## Saccharomyces cerevisiae NUP145 (Nucleoporin NUP145)

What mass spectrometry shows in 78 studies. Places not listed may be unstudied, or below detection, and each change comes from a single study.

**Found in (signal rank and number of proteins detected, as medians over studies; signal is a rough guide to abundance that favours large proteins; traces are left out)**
cultured cells	rank 1200 of 3300 (66 studies, middle half 950 to 1500)
meiotic cells	rank 1500 of 2600 (1 study)
colonies	rank 1600 of 2500 (1 study)

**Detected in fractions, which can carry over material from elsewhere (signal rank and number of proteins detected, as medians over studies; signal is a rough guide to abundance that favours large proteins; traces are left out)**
cultured cells, chromatin	rank 350 of 4300 (2 studies, 330 to 380)
cultured cells, pellet fraction (high molecular weight complexes)	rank 190 of 830 (1 study)
cultured cells, 6,000 g pellet	rank 460 of 4000 (1 study)
cultured cells, ribosomes	rank 540 of 1900 (1 study)
cultured cells, insoluble fraction	rank 700 of 3200 (2 studies, 690 to 710)
cultured cells, crude membranes	rank 780 of 3500 (1 study)
cultured cells, nucleus	rank 820 of 3400 (1 study)
cultured cells, ER membranes, Rtn1 immunoisolation	rank 670 of 2300 (1 study)
cultured cells, 3,000 g pellet	rank 920 of 3900 (1 study)
cultured cells, carbonate-washed membranes	rank 840 of 2900 (1 study)
cultured cells, 1,000 g pellet	rank 1200 of 3900 (1 study)

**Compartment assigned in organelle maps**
nuclear envelope	yeast cells
nucleus	yeast cells

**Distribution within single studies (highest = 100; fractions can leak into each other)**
fractions of cultured cells: 6,000 g pellet 100, 3,000 g pellet 52, 1,000 g pellet 35, 12,000 g pellet 21, down to 78,000 g pellet 1

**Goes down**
42 °C for 30 min vs 25 °C, in Saccharomyces cerevisiae cultures (total lysate): 1.7-fold (n=3)
Zeocin vs untreated, in wild-type cells, in chromatin fraction of alpha-factor G1-arrested Saccharomyces cerevisiae cells: 1.7-fold (n=3)
desiccated and rehydrated soluble fraction vs total lysate, in clarified lysate of Saccharomyces cerevisiae BY4742 cells from log-phase culture: 2-fold (n=3)
37 °C vs 23 °C in wild type, in mitochondria isolated from Saccharomyces cerevisiae YPH499 cells: 1.5-fold (n=4)

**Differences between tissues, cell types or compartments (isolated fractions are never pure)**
pellet vs supernatant fraction, unstressed, in high-speed sedimentation fractions of cross-linked lysate of Saccharomyces cerevisiae cells expressing Myc-tagged Tpk3: 6-fold higher (n=3)
Elo3-isolated ER membranes vs whole cell lysate, in Saccharomyces cerevisiae cells expressing Elo3 bait grown in SCD complete medium: 1.4-fold higher (n=3)

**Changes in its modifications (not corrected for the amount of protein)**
S247 phosphorylation (P49687): nitrogen starvation vs exponential growth, wild type, in Saccharomyces cerevisiae wild-type cells grown in synthetic dextrose complete medium: 11-fold higher (n=6)
S251 phosphorylation (P49687): rapamycin for 1 h vs untreated, in npr1 deletion cells, in Saccharomyces cerevisiae cells grown in synthetic dextrose complete medium: 2.1-fold lower (n=3)
S251 phosphorylation (P49687): nitrogen starvation vs exponential growth, wild type, in Saccharomyces cerevisiae wild-type cells grown in synthetic dextrose complete medium: 1.8-fold lower (n=6)
S308 phosphorylation (P49687): nocodazole mitotic arrest (90 min) vs early S-phase (30 min) after release from G1, in W303 Saccharomyces cerevisiae cells synchronized in G1 with alpha factor and released: 1.3-fold lower (n=3)
S327 phosphorylation (P49687): nitrogen starvation vs exponential growth, wild type, in Saccharomyces cerevisiae wild-type cells grown in synthetic dextrose complete medium: 1.6-fold lower (n=6)
S403 phosphorylation (P49687): starvation vs exponential growth, in Saccharomyces cerevisiae BY4741 cells: 2.6-fold higher (n=2)
S667 phosphorylation (P49687): 8 days of starvation vs exponential growth, both untreated, in Saccharomyces cerevisiae cells grown in SD medium: 4-fold lower (n=3)
S667 phosphorylation (P49687): starvation vs exponential growth, in Saccharomyces cerevisiae BY4741 cells: 2.3-fold lower (n=2)
S689 phosphorylation (P49687): starvation vs exponential growth, in Saccharomyces cerevisiae BY4741 cells: 2.3-fold higher (n=2)
T431 phosphorylation (P49687): nitrogen starvation vs exponential growth, wild type, in Saccharomyces cerevisiae wild-type cells grown in synthetic dextrose complete medium: 1.7-fold lower (n=6)
T450 phosphorylation (P49687): nitrogen starvation vs exponential growth, wild type, in Saccharomyces cerevisiae wild-type cells grown in synthetic dextrose complete medium: 2.2-fold lower (n=6)